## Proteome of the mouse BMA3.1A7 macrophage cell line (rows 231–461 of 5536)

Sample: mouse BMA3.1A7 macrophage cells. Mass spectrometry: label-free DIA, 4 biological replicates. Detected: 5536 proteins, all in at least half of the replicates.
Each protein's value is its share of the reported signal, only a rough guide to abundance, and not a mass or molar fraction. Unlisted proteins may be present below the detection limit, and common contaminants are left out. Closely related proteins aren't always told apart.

gene,protein,abundance (%)
Prpf19,Pre-mRNA-processing factor 19,0.057
Hyou1,Hypoxia up-regulated protein 1,0.056
Rpl22l1,Ribosomal protein eL22-like 1,0.056
Cltc,Clathrin heavy chain 1,0.056
Fkbp4,Peptidyl-prolyl cis-trans isomerase FKBP4,0.056
Rps17,Small ribosomal subunit protein eS17,0.056
Ahcy,Adenosylhomocysteinase,0.055
Ddx5,Probable ATP-dependent RNA helicase DDX5,0.055
Khsrp,Far upstream element-binding protein 2,0.055
Lrrc59,Leucine-rich repeat-containing protein 59,0.055
Tpt1,Translationally-controlled tumor protein,0.055
Pebp1,Phosphatidylethanolamine-binding protein 1,0.055
Ranbp1,Ran-specific GTPase-activating protein,0.055
Rbm3,RNA-binding protein 3,0.054
Gsto1,Glutathione S-transferase omega-1,0.054
Hnrnpa3,Heterogeneous nuclear ribonucleoprotein A3,0.054
Isyna1,Inositol-3-phosphate synthase 1,0.054
Cct6a,T-complex protein 1 subunit zeta,0.053
Nsfl1c,NSFL1 cofactor p47,0.053
Rcc2,Protein RCC2,0.052
Fasn,Fatty acid synthase,0.052
Phb1,Prohibitin 1,0.052
Nap1l1,Nucleosome assembly protein 1-like 1,0.051
Rab7a,Ras-related protein Rab-7a,0.051
Fbll1,RNA 2'-O-methyltransferase FBLL1,0.051
Tardbp,TAR DNA-binding protein 43,0.051
Asns,Asparagine synthetase [glutamine-hydrolyzing],0.051
U2af1,Splicing factor U2AF 35 kDa subunit,0.051
Gdi2,Rab GDP dissociation inhibitor beta,0.051
Macroh2a1,Core histone macro-H2A.1,0.05
Srsf6,Serine/arginine-rich splicing factor 6,0.05
Ctsa,Lysosomal protective protein,0.05
Chmp4b,Charged multivesicular body protein 4b,0.05
Raly,RNA-binding protein Raly,0.05
Snx2,Sorting nexin-2,0.05
Dpysl2,Dihydropyrimidinase-related protein 2,0.049
Hdgf,Hepatoma-derived growth factor,0.049
Erp29,Endoplasmic reticulum resident protein 29,0.049
Lbr,Delta(14)-sterol reductase LBR,0.049
Cd68,Macrosialin,0.048
Nars1,"Asparagine--tRNA ligase, cytoplasmic",0.048
Rab33b,Ras-related protein Rab-33B,0.048
Atp5mf,"ATP synthase F(0) complex subunit f, mitochondrial",0.048
S100a6,Protein S100-A6,0.048
Atp5mg,"ATP synthase F(0) complex subunit g, mitochondrial",0.048
Rap1a/Rap1b,Ras-related protein Rap-1A,0.048
Snd1,Staphylococcal nuclease domain-containing protein 1,0.048
Cap1,Adenylyl cyclase-associated protein 1,0.048
Lsp1,Lymphocyte-specific protein 1,0.047
Myh9,Myosin-9,0.047
Elavl1,ELAV-like protein 1,0.047
Cse1l,Exportin-2,0.047
Iap,IgE-binding protein,0.047
Tcp1,T-complex protein 1 subunit alpha,0.046
Cct7,T-complex protein 1 subunit eta,0.046
Syncrip,Heterogeneous nuclear ribonucleoprotein Q,0.045
Naca,"Nascent polypeptide-associated complex subunit alpha, muscle-specific form",0.045
Dld,"Dihydrolipoyl dehydrogenase, mitochondrial",0.045
G6pdx,Glucose-6-phosphate 1-dehydrogenase X,0.045
Aldh2,"Aldehyde dehydrogenase, mitochondrial",0.045
St13,Hsc70-interacting protein,0.045
Eif2s1,Eukaryotic translation initiation factor 2 subunit 1,0.044
Atp5f1d,"ATP synthase F(1) complex subunit delta, mitochondrial",0.044
Efhd2,EF-hand domain-containing protein D2,0.044
Mdh1,"Malate dehydrogenase, cytoplasmic",0.044
Aprt,Adenine phosphoribosyltransferase,0.044
Eif1a/Eif1ax,Eukaryotic translation initiation factor 1A,0.043
Myl6,Myosin light polypeptide 6,0.043
Ak2,"Adenylate kinase 2, mitochondrial",0.043
Eif2s2,Eukaryotic translation initiation factor 2 subunit 2,0.043
Rps24,Small ribosomal subunit protein eS24,0.043
Rps27l,Small ribosomal subunit protein eS27-like,0.042
Myl12b,Myosin regulatory light chain 12B,0.042
Rplp0,Large ribosomal subunit protein uL10,0.042
Cox5a,"Cytochrome c oxidase subunit 5A, mitochondrial",0.042
Rac2,Ras-related C3 botulinum toxin substrate 2,0.042
Rpl36a,Large ribosomal subunit protein eL42,0.042
Kpnb1,Importin subunit beta-1,0.042
Eif3e,Eukaryotic translation initiation factor 3 subunit E,0.041
Sarnp,SAP domain-containing ribonucleoprotein,0.041
Ruvbl1,RuvB-like 1,0.04
Vapa,Vesicle-associated membrane protein-associated protein A,0.04
Mtdh,Protein LYRIC,0.04
Ddost,Dolichyl-diphosphooligosaccharide--protein glycosyltransferase 48 kDa subunit,0.04
Eif3a,Eukaryotic translation initiation factor 3 subunit A,0.039
Rbm39,RNA-binding protein 39,0.038
Atp5me,"ATP synthase F(0) complex subunit e, mitochondrial",0.038
Psma2,Proteasome subunit alpha type-2,0.038
Arpc1b,Actin-related protein 2/3 complex subunit 1B,0.038
Top1,DNA topoisomerase 1,0.038
Actr3,Actin-related protein 3,0.038
Ifitm3,Interferon-induced transmembrane protein 3,0.037
Btf3,Transcription factor BTF3,0.037
H2ac21,Histone H2A type 2-B,0.037
Ptges3,Prostaglandin E synthase 3,0.037
Ganab,Neutral alpha-glucosidase AB,0.037
Slc3a2,Amino acid transporter heavy chain SLC3A2,0.037
Actr2,Actin-related protein 2,0.037
Ahsa1,Activator of 90 kDa heat shock protein ATPase homolog 1,0.037
Eif3h,Eukaryotic translation initiation factor 3 subunit H,0.037
Ddx21,Nucleolar RNA helicase 2,0.037
Hm13,Signal peptide peptidase,0.037
Fus,RNA-binding protein FUS,0.037
Ppib,Peptidyl-prolyl cis-trans isomerase B,0.036
Psma4,Proteasome subunit alpha type-4,0.036
Fbl,rRNA 2'-O-methyltransferase fibrillarin,0.036
Rars1,"Arginine--tRNA ligase, cytoplasmic",0.036
Eif4a3,Eukaryotic initiation factor 4A-III,0.036
Sec61b,Protein transport protein Sec61 subunit beta,0.035
Hcls1,Hematopoietic lineage cell-specific protein,0.035
Aldh18a1,Delta-1-pyrroline-5-carboxylate synthase,0.035
Snrpd2,Small nuclear ribonucleoprotein Sm D2,0.035
Sars1,"Serine--tRNA ligase, cytoplasmic",0.035
Sf1,Splicing factor 1,0.035
Ddx3y/Ddx3x,ATP-dependent RNA helicase DDX3Y,0.035
Eif4g2,Eukaryotic translation initiation factor 4 gamma 2,0.035
Ppp2r1a,Serine/threonine-protein phosphatase 2A 65 kDa regulatory subunit A alpha isoform,0.034
Myl1,"Myosin light chain 1/3, skeletal muscle isoform",0.034
Tubb6,Tubulin beta-6 chain,0.034
Akr1b1,Aldo-keto reductase family 1 member B1,0.034
Idh2,"Isocitrate dehydrogenase [NADP], mitochondrial",0.034
Tecr,Very-long-chain enoyl-CoA reductase,0.034
Anxa3,Annexin A3,0.034
Rpn1,Dolichyl-diphosphooligosaccharide--protein glycosyltransferase subunit 1,0.034
Rbbp4/Rbbp7,Histone-binding protein RBBP4,0.034
Eif4h,Eukaryotic translation initiation factor 4H,0.034
Dab2,Disabled homolog 2,0.034
Api5,Apoptosis inhibitor 5,0.034
Idh3a,"Isocitrate dehydrogenase [NAD] subunit alpha, mitochondrial",0.034
Cndp2,Cytosolic non-specific dipeptidase,0.034
Ctsd,Cathepsin D,0.033
Lasp1,LIM and SH3 domain protein 1,0.033
Rsl1d1,Ribosomal L1 domain-containing protein 1,0.033
Hsph1,Heat shock protein 105 kDa,0.033
Atp6v1b2,"V-type proton ATPase subunit B, brain isoform",0.033
Mtco2,Cytochrome c oxidase subunit 2,0.033
Cdv3,Protein CDV3,0.033
Mthfd1,"C-1-tetrahydrofolate synthase, cytoplasmic",0.033
Nifk,MKI67 FHA domain-interacting nucleolar phosphoprotein,0.033
Sdha,"Succinate dehydrogenase [ubiquinone] flavoprotein subunit, mitochondrial",0.033
Cacybp,Calcyclin-binding protein,0.032
Parp1,Poly [ADP-ribose] polymerase 1,0.032
Atp5f1c,"ATP synthase F(1) complex subunit gamma, mitochondrial",0.032
Ube2v1/Ube2v2,Ubiquitin-conjugating enzyme E2 variant 1,0.032
Supt16h,FACT complex subunit SPT16,0.032
Psma5,Proteasome subunit alpha type-5,0.032
Ube2n,Ubiquitin-conjugating enzyme E2 N,0.032
Eif3g,Eukaryotic translation initiation factor 3 subunit G,0.032
Glrx3,Glutaredoxin-3,0.032
Got1,"Aspartate aminotransferase, cytoplasmic",0.032
Gspt1,Eukaryotic peptide chain release factor GTP-binding subunit ERF3A,0.032
Tnpo1,Transportin-1,0.032
Aco2,"Aconitate hydratase, mitochondrial",0.031
Anxa2,Annexin A2,0.031
Nono,Non-POU domain-containing octamer-binding protein,0.031
H2ac4/H2ac6/H2ac7/…,Histone H2A type 1-B,0.031
Yars1,"Tyrosine--tRNA ligase, cytoplasmic",0.031
Cdc42,Cell division control protein 42 homolog,0.031
Nasp,Nuclear autoantigenic sperm protein,0.031
Hint1,Adenosine 5'-monophosphoramidase HINT1,0.031
Ube2i,SUMO-conjugating enzyme UBC9,0.03
Rnh1,Ribonuclease inhibitor,0.03
Pck2,"Phosphoenolpyruvate carboxykinase [GTP], mitochondrial",0.03
Eif4g1,Eukaryotic translation initiation factor 4 gamma 1,0.03
Nolc1,Nucleolar and coiled-body phosphoprotein 1,0.03
Hmga1,High mobility group protein HMG-I/HMG-Y,0.03
Ftl1,Ferritin light chain 1,0.03
Dhx9,ATP-dependent RNA helicase A,0.03
Nop16,Nucleolar protein 16,0.03
Snrpd1,Small nuclear ribonucleoprotein Sm D1,0.03
Rab5c,Ras-related protein Rab-5C,0.03
Dek,Protein DEK,0.03
Ptbp2,Polypyrimidine tract-binding protein 2,0.029
Psme1,Proteasome activator complex subunit 1,0.029
Ruvbl2,RuvB-like 2,0.029
Grpel1,"GrpE protein homolog 1, mitochondrial",0.029
Snrpd3,Small nuclear ribonucleoprotein Sm D3,0.029
Ssb,Lupus La protein homolog,0.029
Prdx2,Peroxiredoxin-2,0.029
Tufm,"Elongation factor Tu, mitochondrial",0.029
Snrpa1,U2 small nuclear ribonucleoprotein A',0.029
Spr,Sepiapterin reductase,0.029
Psma7,Proteasome subunit alpha type-7,0.029
Etf1,Eukaryotic peptide chain release factor subunit 1,0.029
Gars1,Glycine--tRNA ligase,0.029
Mbnl2/Mbnl1,Muscleblind-like protein 2,0.029
Oat,"Ornithine aminotransferase, mitochondrial",0.029
Psmb1,Proteasome subunit beta type-1,0.029
Dhx15,ATP-dependent RNA helicase DHX15,0.029
Fkbp3,Peptidyl-prolyl cis-trans isomerase FKBP3,0.028
Gart,Trifunctional purine biosynthetic protein adenosine-3,0.028
Atp5pd,"ATP synthase peripheral stalk subunit d, mitochondrial",0.028
Akr1a1,Aldo-keto reductase family 1 member A1,0.028
Uba1,Ubiquitin-like modifier-activating enzyme 1,0.028
Capzb,F-actin-capping protein subunit beta,0.028
Dars1,"Aspartate--tRNA ligase, cytoplasmic",0.028
Ube2m,NEDD8-conjugating enzyme Ubc12,0.028
Cox4i1,"Cytochrome c oxidase subunit 4 isoform 1, mitochondrial",0.028
Mapre1,Microtubule-associated protein RP/EB family member 1,0.028
Dnaja2,DnaJ homolog subfamily A member 2,0.028
Fdps,Farnesyl pyrophosphate synthase,0.028
Aldh9a1,4-trimethylaminobutyraldehyde dehydrogenase,0.028
Atp6v1a,V-type proton ATPase catalytic subunit A,0.028
Tln1,Talin-1,0.028
Sfxn1,Sideroflexin-1,0.027
Cycs,"Cytochrome c, somatic",0.027
Atp5po,"ATP synthase peripheral stalk subunit OSCP, mitochondrial",0.027
Rad23b,UV excision repair protein RAD23 homolog B,0.027
Nutf2,Nuclear transport factor 2,0.027
Rhoc/Rhoa,Rho-related GTP-binding protein RhoC,0.027
Ctsb,Cathepsin B,0.027
Rbm14,RNA-binding protein 14,0.027
Snrpb,Small nuclear ribonucleoprotein-associated protein B,0.026
Tpm1,Tropomyosin alpha-1 chain,0.026
Ube2l3,Ubiquitin-conjugating enzyme E2 L3,0.026
Tpp2,Tripeptidyl-peptidase 2,0.026
Tra2b,Transformer-2 protein homolog beta,0.026
Oxct1,"Succinyl-CoA:3-ketoacid coenzyme A transferase 1, mitochondrial",0.026
Eif3c,Eukaryotic translation initiation factor 3 subunit C,0.026
Psph,Phosphoserine phosphatase,0.026
Anp32e,Acidic leucine-rich nuclear phosphoprotein 32 family member E,0.026
Immt,MICOS complex subunit Mic60,0.026
Wars1,"Tryptophan--tRNA ligase, cytoplasmic",0.026
Ptpn6,Tyrosine-protein phosphatase non-receptor type 6,0.026
Psmd8,26S proteasome non-ATPase regulatory subunit 8,0.026
Nucks1,Nuclear ubiquitous casein and cyclin-dependent kinase substrate 1,0.026
Ewsr1,RNA-binding protein EWS,0.025
Sdhb,"Succinate dehydrogenase [ubiquinone] iron-sulfur subunit, mitochondrial",0.025
Iars1,"Isoleucine--tRNA ligase, cytoplasmic",0.025
Mcm7,DNA replication licensing factor MCM7,0.025
Spcs2,Signal peptidase complex subunit 2,0.025